Lipids in human stool on a controlled omnivore diet (C8 reversed-phase, positive mode)

Healthy adults ate a controlled omnivore diet in an inpatient research unit for about two weeks. Partway through, they took oral vancomycin and neomycin and drank a polyethylene glycol bowel purge to deplete the gut microbiota. Stool homogenates were extracted with isopropanol and profiled by reversed-phase lipidomics in positive ion mode, with each volunteer's samples combined.

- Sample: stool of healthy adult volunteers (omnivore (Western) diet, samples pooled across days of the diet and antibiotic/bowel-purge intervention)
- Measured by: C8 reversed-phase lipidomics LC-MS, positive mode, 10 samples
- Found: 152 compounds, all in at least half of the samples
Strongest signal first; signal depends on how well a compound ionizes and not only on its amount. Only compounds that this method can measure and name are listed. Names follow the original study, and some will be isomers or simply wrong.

1. TG 54:3
2. TG 54:7
3. TG 54:4
4. TG 52:4
5. TG 54:6
6. TG 54:5
7. MG 22:1
8. TG 52:3
9. TG 52:2
10. TG 52:0
11. DG 36:3
12. DG 36:4
13. DG 36:2
14. TG 50:2
15. MG 18:0
16. TG 50:0
17. DG 34:2
18. LPC 16:0
19. TG 54:2
20. TG 52:5
21. LPE 20:0
22. TG 50:1
23. DG 34:1
24. TG 52:1
25. CE 18:2
26. TG 56:2
27. TG 56:3
28. SM 18:1;O2/16:0
29. SM 18:1;O2/14:0
30. TG 56:4
31. TG 50:3
32. CE 18:1
33. TG 48:0
34. DG 36:0
35. TG 54:1
36. TG 54:9
37. LPC 18:0
38. PC 36:3
39. PC 34:1
40. SM 18:1;O2/16:1
41. CE 20:3
42. Cer 18:1;O2/16:0
43. TG 56:5
44. LPC 20:3
45. DG 34:0
46. DG 36:1
47. CE 18:0
48. N-Linoleoyl ethanolamine
49. PC 32:0
50. DG 32:0
51. PC 34:2
52. TG 50:4
53. TG 54:8
54. TG 56:1
55. DG 34:3
56. LPE 16:0
57. CE 20:4
58. TG 52:6
59. TG 48:2
60. DG 30:0
61. N-Oleoyl ethanolamine
62. CE 16:0
63. Cer 18:1;O2/22:0
64. TG 48:3
65. PC 36:2
66. Cer 18:1;O2/24:0
67. DG 32:1
68. SM 18:1;O2/18:0
69. Cer 18:1;O2/24:1
70. TG 53:3
71. SM 18:1;O2/22:0
72. LPC 18:1
73. TG 48:1
74. SM 18:1;O2/24:1
75. SM 18:1;O2/24:0
76. CE 18:3
77. Sphingosine
78. TG 46:0
79. TG 53:2
80. N-Palmitoyl ethanolamine
81. DG 32:2
82. LPC 18:2
83. PC 36:1
84. TG 51:3
85. MG 16:1
86. TG 51:2
87. PE 34:2
88. CE 22:6
89. PE 34:0
90. LPE 18:0
91. PC 36:4
92. PC 30:0
93. CE 16:1
94. SM 18:1;O2/20:0
95. TG 51:0
96. PE 32:1
97. PC 34:0
98. TG 46:1
99. CE 22:4
100. LPE 18:1
101. TG 50:5
102. TG 49:2
103. TG 49:3
104. TG 46:2
105. TG 44:0
106. TG 44:1
107. TG 49:0
108. PE 36:2
109. TG 56:6
110. MG 14:1
111. PE P-34:1 or PE O-34:2
112. 7-Dehydrodesmosterol
113. TG 51:1
114. PS 36:1
115. TG 55:3
116. CE 22:5
117. PC 32:1
118. PE 32:0
119. TG 47:0
120. DG 38:5
121. SM 18:1;O2/22:1
122. TG 49:1
123. TG 44:2
124. TG 56:7
125. PE 36:3
126. PE 36:0
127. TG 45:0
128. TG 58:6
129. CE 20:5
130. PC 38:4
131. TG 55:2
132. PC P-34:1 or PC O-34:2
133. PE P-34:2 or PE O-34:3
134. LPC 16:1
135. PE P-36:2 or PE O-36:3
136. TG 42:0
137. PC 34:3
138. CE 14:0
139. LPC 14:0
140. TG 47:1
141. PC P-34:2 or PC O-34:3: detected in 9 of 10
142. TG 46:3
143. TG 52:7
144. PC 38:6
145. TG 56:8
146. TG 48:4
147. LPE 18:2: detected in 9 of 10
148. PC 38:3: detected in 7 of 10
149. TG 45:1
150. LPE 22:0
151. TG 46:4
152. LPE 16:1

Triacylglycerols with 52 and 54 acyl carbons, which are typical of dietary C16 and C18 fatty acids, lead the list. Diacylglycerols and monoacylglycerols, which are products of fat digestion, also rank high.